# Homo sapiens ARHGEF25, Rho guanine nucleotide exchange factor 25

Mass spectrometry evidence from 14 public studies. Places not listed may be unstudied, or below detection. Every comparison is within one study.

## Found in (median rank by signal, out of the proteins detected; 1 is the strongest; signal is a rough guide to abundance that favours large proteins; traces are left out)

* iPSC-derived cardiomyocytes; rank 4000 of 11000 (1 study)
* prefrontal cortex; rank 5300 of 8500 (1 study)
* HEK293 cells; rank 6100 of 8700 (1 study)

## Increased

* H9 human embryonic stem cells differentiating into induced neurons by NGN2 induction; day 1 vs day 0 of neuronal differentiation: 8.4-fold (n=2)
* H9 human embryonic stem cells differentiating into induced neurons by NGN2 induction; day 2 vs day 0 of neuronal differentiation: 20-fold (n=2)
* H9 human embryonic stem cells differentiating into induced neurons by NGN2 induction; day 4 vs day 0 of neuronal differentiation: 20-fold (n=2)
* H9 human embryonic stem cells differentiating into induced neurons by NGN2 induction; day 6 vs day 0 of neuronal differentiation: 12-fold (n=2); this study has 3 more such comparisons
* human KOLF2.1J iPSCs differentiated into neurons in culture; day 3 of neuronal differentiation vs undifferentiated iPSCs: quantified only in day 3 (n=5)
* human KOLF2.1J iPSCs differentiated into neurons in culture; day 10 of neuronal differentiation vs undifferentiated iPSCs: quantified only in day 10 (n=5)
* human KOLF2.1J iPSCs differentiated into neurons in culture; day 14 of neuronal differentiation vs undifferentiated iPSCs: quantified only in day 14 (n=5)

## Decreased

* human A375 melanoma cells; vemurafenib (24 h) vs untreated: 1.6-fold (n=3)
* human hiPSC-derived Ngn2-induced neurons vs human hiPSCs; Ngn2-induced neurons (18 days) vs hiPSCs: 43-fold (n=2)
* human SH-SY5Y neuroblastoma cells; differentiated vs undifferentiated, wild type: 2-fold (n=3)
* tissue-engineered human veins; reconditioning with whole blood vs decellularized: 2-fold (n=15)

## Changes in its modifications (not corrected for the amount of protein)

* S477 phosphorylation (Q86VW2): washed blood platelets from healthy adult volunteers; CRP-XL (10 µg/ml, 5 min) vs resting: 1.9-fold higher (n=5)
* S486 phosphorylation (Q86VW2): human HEK293 cells; MK2206 Akt inhibitor vs DMSO, both with IGF1: 2.1-fold lower (n=3)
* S490 phosphorylation (Q86VW2): human D425 medulloblastoma cells; Prostetin (250 nM, 1 h) vs DMSO, both stimulated with bFGF: 1.8-fold lower (n=3)
* S556 phosphorylation (Q86VW2): human cardiac myocytes (HCM) in culture; 10% serum (10 min) vs untreated: 37-fold lower (n=4)
* S556 phosphorylation (Q86VW2): human hepatocellular carcinoma cells, phosphopeptide-enriched; glucagon vs vehicle: 2.2-fold lower (n=4)
* S556 phosphorylation (Q86VW2): human ML-1 cells; 10% serum (10 min) vs untreated: 5-fold lower (n=4)
* T565 phosphorylation (Q86VW2): human D425 medulloblastoma cells; bFGF (50 ng/ml, 5 min) vs PBS, both with DMSO pretreatment: 1.3-fold lower (n=3)
* T565 phosphorylation (Q86VW2): human D425 medulloblastoma cells; bFGF (50 ng/ml, 5 min) vs PBS, both with Prostetin pretreatment: 1.4-fold lower (n=3)